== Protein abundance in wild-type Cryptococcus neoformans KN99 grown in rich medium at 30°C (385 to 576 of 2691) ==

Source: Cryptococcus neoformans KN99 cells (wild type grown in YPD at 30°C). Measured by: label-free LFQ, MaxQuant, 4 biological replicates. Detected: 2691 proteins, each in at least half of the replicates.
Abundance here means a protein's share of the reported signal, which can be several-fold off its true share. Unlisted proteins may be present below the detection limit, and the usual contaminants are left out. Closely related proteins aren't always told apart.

385. CNAG_03375 – Succinate--CoA ligase [ADP-forming] subunit alpha, mitochondrial [J9VY09]; 0.048%
386. CNAG_03769 – Phosphotransferase [J9VNK3]; 0.048%
387. AFR1 – ABC multidrug transporter AFR1 [J9VME1]; 0.048%
388. CNAG_00057 – Fructose-1,6-bisphosphatase [J9VKH0]; 0.047%
389. CNAG_01470 – NADH dehydrogenase (Ubiquinone) flavoprotein 2 [J9VT93]; 0.047%
390. CNAG_05366 – Eukaryotic translation initiation factor 2A [J9VWD6]; 0.047%
391. CNAG_02209 – Nucleolar protein 56 [J9VQB5]; 0.047%
392. CNAG_03861 – Cytochrome c oxidase subunit 6, mitochondrial [J9VIW7]; 0.047%
393. CNAG_05935 – Uridylate kinase [J9VUG0]; 0.046%
394. CNAG_04009 – Aminopeptidase 2 [J9VLP9]; 0.046%
395. CNAG_00058 – T-complex protein 1 subunit epsilon [J9VFR5]; 0.046%
396. CNAG_04962 – M protein repeat protein [J9VJ24]; 0.046%
397. CNAG_05398 – phosphoserine transaminase [J9VZE5]; 0.046%
398. CNAG_02825 – Argininosuccinate lyase [J9VHI3]; 0.046%
399. CNAG_03904 – 26S proteasome regulatory subunit 6B homolog [J9VLG3]; 0.045%
400. CNAG_07400 – Aspartate--tRNA ligase, cytoplasmic [J9VMF7]; 0.045%
401. CNAG_03748 – Large subunit ribosomal protein L19 [J9VGH8]; 0.045%
402. CNAG_04313 – NADPH2 dehydrogenase [J9VWQ9]; 0.045%
403. CNAG_03270 – Adenylosuccinate lyase [J9VSX1]; 0.045%
404. CNAG_05050 – ADP-ribosylation factor GTPase-activating protein 1 [J9VRH3]; 0.045%
405. CNAG_06908 – pyridoxal 5'-phosphate synthase (glutamine hydrolyzing) [J9VNI1]; 0.045%
406. CNAG_00622 – acetylornithine transaminase [J9VM27]; 0.044%
407. CNAG_06381 – DUF221-domain-containing protein [J9W0X6]; 0.044%
408. CNAG_01557 – Calmodulin [J9VTH9]; 0.044%
409. CNAG_00386 – Translation initiation factor 4G [J9VIW2]; 0.044%
410. CNAG_04848 – mRNA binding protein, variant [T2BPN6]; 0.044%
411. CNAG_02692 – Nitroreductase [J9VN36]; 0.044%
412. CNAG_06585 – RNA helicase [J9VVY8]; 0.044%
413. CNAG_00139 – GST N-terminal domain-containing protein [J9VG04]; 0.044%
414. CNAG_02761 – Inorganic phosphate transporter pho88 [J9VKI7]; 0.044%
415. CNAG_01655 – Dynamin GTPase [J9W1A7]; 0.044%
416. CNAG_07427 – non-specific serine/threonine protein kinase [J9VN06]; 0.043%
417. CNAG_06830 – Histidine biosynthesis trifunctional protein [J9VJK6]; 0.043%
418. CNAG_03853 – Small COPII coat GTPase SAR1 [J9VL79]; 0.042%
419. CNAG_05260 – Glutamate decarboxylase [J9VJW5]; 0.042%
420. CNAG_01332 – Small subunit ribosomal protein S24e [J9VKN9]; 0.042%
421. CNAG_01390 – adenine phosphoribosyltransferase [J9VKH6]; 0.042%
422. CNAG_07177 – NADH dehydrogenase (Ubiquinone) Fe-S protein 3 [J9VP03]; 0.042%
423. CNAG_01323 – Complex III subunit 7 [J9VQC2]; 0.042%
424. CNAG_03251 – ADP-ribosylation factor [J9VPU1]; 0.042%
425. CNAG_00450 – 3-isopropylmalate dehydrogenase [J9VE48]; 0.042%
426. CNAG_03320 – mannose-1-phosphate guanylyltransferase [J9VT12]; 0.042%
427. CNAG_05497 – dihydroxy-acid dehydratase [J9VWV5]; 0.041%
428. CNAG_07778 – Translation initiation factor 2 subunit 1 [J9VV04]; 0.041%
429. CNAG_04443 – Dienelactone hydrolase domain-containing protein [J9VSC3]; 0.041%
430. CNAG_00743 – Imidazole glycerol phosphate synthase hisHF [J9VFK1]; 0.041%
431. CNAG_01395 – Ribose-5-phosphate isomerase [J9VJV4]; 0.04%
432. CNAG_04715 – Dolichyl-diphosphooligosaccharide--protein glycosyltransferase subunit 1 [J9VTC9]; 0.04%
433. CNAG_02810 – Pumilio-family RNA binding protein, variant [T2BN73]; 0.04%
434. CNAG_02378 – H/ACA ribonucleoprotein complex subunit 2 [J9VLW1]; 0.04%
435. CNAG_00509 – Eukaryotic translation initiation factor 3 subunit M [J9VLR5]; 0.04%
436. CNAG_05134 – Ornithine aminotransferase [J9VP99]; 0.04%
437. CNAG_02301 – Lupus La protein [J9VQ46]; 0.04%
438. CNAG_03771 – DNA binding protein Ncp1 [J9VFX9]; 0.039%
439. CNAG_07914 – Protein phosphatase 2 (Formerly 2A), regulatory subunit A [J9W0H1]; 0.039%
440. CNAG_01305 – methionine--tRNA ligase [J9VK45]; 0.039%
441. CNAG_00147 – Pre-mRNA-processing-splicing factor 8 [J9VI50]; 0.039%
442. CNAG_02230 – Phosphoketolase [J9VMW1]; 0.039%
443. CNAG_02030 – Glyoxal oxidase [J9VVQ4]; 0.038%
444. CNAG_05028 – Cysteine synthase 1 [J9VJ90]; 0.038%
445. ADE2 – Phosphoribosylaminoimidazole carboxylase [P0C017]; 0.038%
446. CNAG_01745 – Glycerol-3-phosphate dehydrogenase [NAD(+)] [J9VU38]; 0.038%
447. CNAG_02918 – acetyl-CoA C-acetyltransferase [J9VME3]; 0.038%
448. CNAG_04973 – Importin N-terminal domain-containing protein [J9VJ34]; 0.038%
449. CNAG_05480 – Phosphotransferase [J9VWU8]; 0.038%
450. CNAG_02486 – Translation initiation factor 2 subunit 2 [J9VM74]; 0.038%
451. CNAG_03812 – histidinol-phosphate transaminase [J9VGN9]; 0.038%
452. CNAG_07965 – NAD binding dehydrogenase [T2BPA6]; 0.037%
453. CNAG_01216 – 6-phosphogluconolactonase [J9VKE5]; 0.037%
454. CNAG_05013 – RNP domain-containing protein [J9VJ75]; 0.037%
455. CNAG_01413 – Nucleolysin TIA-1/TIAR [J9VSM6]; 0.037%
456. MEF1 – Elongation factor G, mitochondrial [J9VYV4]; 0.037%
457. CNAG_02701 – BAG domain-containing protein [J9VN30]; 0.036%
458. CNAG_02237 – Cytoskeleton assembly control protein [J9VQ91]; 0.036%
459. CNAG_04990 – glutamate-5-semialdehyde dehydrogenase [J9VRA9]; 0.036%
460. CNAG_00995 – Meiotic recombination-related protein [J9VKZ3]; 0.036%
461. CNAG_01274 – Coatomer subunit gamma [J9VKU6]; 0.036%
462. CNAG_07740 – Phosphoserine phosphatase [J9VQI2]; 0.036%
463. CNAG_05167 – Uncharacterized protein [J9VJ23]; 0.036%
464. CNAG_04800 – Phenylalanine--tRNA ligase alpha subunit [J9VVK6]; 0.036%
465. CNAG_04074 – Coatomer subunit beta' [J9VLV1]; 0.035%
466. CNAG_01548 – RNA helicase [J9VU05]; 0.035%
467. CNAG_04168 – Histone H1 [J9VRP1]; 0.035%
468. CNAG_00402 – Translation initiation factor 4G [J9VLH4]; 0.035%
469. CNAG_06012 – NADH-cytochrome b5 reductase [J9VXV6]; 0.035%
470. CNAG_00581 – Saccharopepsin [J9VH59]; 0.035%
471. CNAG_06287 – Glutathione peroxidase [J9VVN8]; 0.034%
472. CNAG_06626 – RNA helicase [J9VRA8]; 0.034%
473. CNAG_02377 – Aldehyde dehydrogenase [J9VMJ3]; 0.034%
474. CNAG_00115 – Chlorophyll synthesis pathway protein BchC [J9VFX5]; 0.034%
475. CNAG_04584 – Poly(RC)-binding protein 2/3/4 [J9VW36]; 0.034%
476. CNAG_01340 – ATPase [J9VSV5]; 0.034%
477. CNAG_03146 – Alpha-amylase [J9VPG5]; 0.034%
478. TIF35 – Eukaryotic translation initiation factor 3 subunit G [J9VN60]; 0.034%
479. CNAG_03553 – Uncharacterized protein [J9VQM2]; 0.034%
480. CNAG_01475 – sphingolipid C(9)-methyltransferase [J9VT98]; 0.033%
481. CNAG_00361 – BAR-domain-containing protein [J9VGN1]; 0.033%
482. CNAG_02948 – Peptide chain release factor 1 [J9VMB6]; 0.033%
483. CNAG_04687 – stearoyl-CoA 9-desaturase [J9VVV4]; 0.033%
484. CNAG_03961 – 50S ribosomal protein L10 [J9VJ83]; 0.033%
485. CNAG_01455 – Large ribosomal subunit protein eL39 [J9VPZ8]; 0.033%
486. CNAG_06168 – S-(hydroxymethyl)glutathione dehydrogenase [J9W2Q3]; 0.033%
487. CNAG_03317 – AP-1 complex subunit mu-1 [J9VQK6]; 0.033%
488. CNAG_06489 – Adenosine kinase [J9W3F0]; 0.033%
489. INT6 – Eukaryotic translation initiation factor 3 subunit E [J9W2D7]; 0.033%
490. CNAG_01273 – Cellular nucleic acid-binding protein [J9VQH8]; 0.032%
491. CNAG_06065 – Inositol polyphosphate-5-phosphatase F, variant [T2BPY3]; 0.032%
492. TIF34 – Eukaryotic translation initiation factor 3 subunit I [J9VEG9]; 0.032%
493. CNAG_00130 – CAMK/CAMK1/CAMK1-RCK protein kinase [J9VDA1]; 0.032%
494. CNAG_04209 – Voltage-gated potassium channel protein beta-2 subunit [J9VR76]; 0.032%
495. CNAG_01391 – Hsp90 chaperone protein kinase-targeting subunit [J9VJV8]; 0.032%
496. CNAG_07362 – Nucleolin [J9VLN9]; 0.032%
497. CNAG_01181 – Small subunit ribosomal protein S27Ae [J9VL49]; 0.032%
498. CNAG_07718 – Actin cytoskeleton-regulatory complex protein PAN1 [J9VV31]; 0.032%
499. THR4 – Threonine synthase [J9VI85]; 0.031%
500. CNAG_03742 – Staphylococcal nuclease domain-containing protein 1 [J9VFU9]; 0.031%
501. CNAG_07719 – 26S proteasome regulatory subunit 7 homolog [J9VQC7]; 0.031%
502. CNAG_01270 – W2 domain-containing protein [J9VK83]; 0.031%
503. CNAG_06468 – Nucleolar GTP-binding protein 1 [J9W3D8]; 0.031%
504. CNAG_03345 – DIS3-like exonuclease 2 [J9VXY1]; 0.031%
505. CNAG_02817 – GTP-binding protein ypt2 [J9VKC4]; 0.031%
506. CNAG_06153 – 26S proteasome regulatory subunit 6A [J9W2N9]; 0.031%
507. CNAG_05136 – Cation-transporting ATPase 13A1 [J9VLV6]; 0.031%
508. CNAG_03544 – Uncharacterized protein [J9VVX0]; 0.031%
509. CNAG_04666 – 26S proteasome regulatory subunit 8 homolog [J9VVW9]; 0.031%
510. CNAG_00960 – RNA helicase [J9VP24]; 0.031%
511. CNAG_01464 – nitric oxide dioxygenase [J9VW78]; 0.031%
512. CNAG_00088 – Prohibitin [J9VKK6]; 0.031%
513. CNAG_06630 – Mitochondrial import inner membrane translocase subunit TIM44 [J9VW63]; 0.03%
514. CNAG_02565 – Homoaconitase, mitochondrial [J9VIU5]; 0.03%
515. CNAG_01881 – GrpE protein homolog, mitochondrial [J9VUE7]; 0.03%
516. CNAG_07808 – alanine--glyoxylate transaminase [J9VIR0]; 0.03%
517. CNAG_00292 – Zinc finger protein [J9VGH9]; 0.03%
518. CNAG_02239 – 26S proteasome regulatory subunit 4 homolog [J9VSI8]; 0.03%
519. CNAG_03440 – Uncharacterized protein [J9VY72]; 0.03%
520. CNAG_02936 – CCR4-NOT transcription complex subunit 1 [J9VJY9]; 0.03%
521. CNAG_03311 – Hydroxymethylglutaryl-CoA synthase [J9VPZ2]; 0.03%
522. CNAG_03109 – Ubiquitin carboxyl-terminal hydrolase [J9VPZ6]; 0.03%
523. CNAG_01770 – MRS7 family protein [J9VUQ3]; 0.03%
524. CNAG_06600 – Vesicular-fusion protein SEC18 [J9VW35]; 0.029%
525. CNAG_06767 – ATP synthase subunit delta, mitochondrial [J9VG09]; 0.029%
526. CNAG_07108 – Tip120-family protein [J9VQT6]; 0.029%
527. CNAG_04951 – Phospho-2-dehydro-3-deoxyheptonate aldolase [J9VIE2]; 0.029%
528. CNAG_01544 – histidine--tRNA ligase [J9VYL9]; 0.029%
529. CNAG_00326 – J domain-containing protein [J9VLB3]; 0.029%
530. CNAG_07925 – Nucleoprotein TPR [J9VW84]; 0.029%
531. CNAG_03463 – Eisosome component PIL1-domain-containing protein [J9VQC9]; 0.029%
532. CNAG_05218 – Adenylyl cyclase-associated protein [J9VJT0]; 0.028%
533. CNAG_01027 – succinate-semialdehyde dehydrogenase [NAD(P)(+)] [J9VTS1]; 0.028%
534. CNAG_03120 – alpha-1,3-glucan synthase [J9VXA5]; 0.028%
535. CNAG_05131 – HMG box domain-containing protein [J9VLV3]; 0.028%
536. CNAG_06175 – 26S proteasome regulatory subunit RPN2 [J9VVD8]; 0.028%
537. CNAG_00573 – NADH dehydrogenase (Ubiquinone) 1 alpha subcomplex 6 [J9VJC3]; 0.028%
538. CNAG_04499 – Clathrin light chain [J9VSH3]; 0.028%
539. CNAG_03931 – Translocase of outer membrane 40 kDa subunit [J9VJ56]; 0.028%
540. CNAG_03627 – Peptidyl-prolyl cis-trans isomerase [J9VN56]; 0.028%
541. CNAG_05069 – Ubiquinol-cytochrome c reductase subunit 10 [J9VJD2]; 0.028%
542. CNAG_00584 – Profilin [J9VJD3]; 0.027%
543. CNAG_02421 – Manganese/iron superoxide dismutase C-terminal domain-containing protein [J9VMG4]; 0.027%
544. CNAG_04948 – Tubulin beta chain [J9VNN2]; 0.027%
545. CDA1 – Chitin deacetylase 1 [J9VPD7]; 0.027%
546. CNAG_00686 – Mitochondrial outer membrane protein OM14 C-terminal domain-containing protein [J9VM98]; 0.027%
547. CNAG_01446 – Heat shock protein 9/12 [J9VJQ8]; 0.027%
548. CNAG_05434 – NADH dehydrogenase (Ubiquinone) 1 alpha subcomplex 2 [J9VWL5]; 0.027%
549. CNAG_03899 – Hypoxia up-regulated 1 [J9VLF7]; 0.027%
550. CNAG_07557 – ATP-binding cassette transporter [J9VIP2]; 0.027%
551. CNAG_05828 – UDP-N-acetylglucosamine diphosphorylase [J9VNU3]; 0.027%
552. CNAG_04879 – Glycogen debranching enzyme [J9VS96]; 0.026%
553. CNAG_03438 – Hexose transporter [J9VQA5]; 0.026%
554. CNAG_05105 – Eukaryotic translation initiation factor 3 subunit L [J9VRM8]; 0.026%
555. CNAG_00287 – Cytoplasmic protein [J9VGH4]; 0.026%
556. CNAG_06611 – DNA-directed RNA polymerase subunit beta [J9VN76]; 0.026%
557. CNAG_00026 – kynurenine--oxoglutarate transaminase [T2BQ68]; 0.026%
558. CNAG_03315 – GTP-binding protein rhoA [J9VT08]; 0.026%
559. CNAG_02292 – Superoxide dismutase 1 copper chaperone [J9VV01]; 0.026%
560. CNAG_03052 – protein-serine/threonine phosphatase [J9VHI5]; 0.026%
561. CNAG_01005 – Glutaredoxin [J9VKY5]; 0.026%
562. CNAG_00605 – Cytoplasmic protein [J9VM12]; 0.026%
563. CNAG_04032 – AFG3 family protein [J9VGL8]; 0.026%
564. CNAG_03153 – Sec14 cytosolic factor, variant [T2BPD8]; 0.025%
565. CNAG_06638 – Malic enzyme [J9VNX0]; 0.025%
566. CNAG_00894 – F-type H+-transporting ATPase subunit epsilon [J9VP74]; 0.025%
567. HOM3 – Aspartokinase [J9VS37]; 0.025%
568. CNAG_05745 – Cytoplasmic protein [J9VP84]; 0.025%
569. CNAG_03987 – Elongation factor 1 alpha-like protein [J9VGH7]; 0.025%
570. CNAG_04605 – Sterol-4alpha-carboxylate 3-dehydrogenase (Decarboxylating) [J9W0N0]; 0.025%
571. CNAG_00684 – Ribulose-phosphate 3-epimerase [J9VFE2]; 0.025%
572. CNAG_02189 – alpha-amylase [J9VQD3]; 0.025%
573. CNAG_07382 – Uncharacterized protein [J9VMD6]; 0.025%
574. CNAG_05827 – Methionine-tRNA ligase, beta subunit [J9VRV8]; 0.025%
575. CNAG_05496 – 2-isopropylmalate synthase [J9VZR6]; 0.025%
576. CNAG_05314 – ADP-ribosylation factor GTPase-activating protein 2/3 [J9VMB5]; 0.025%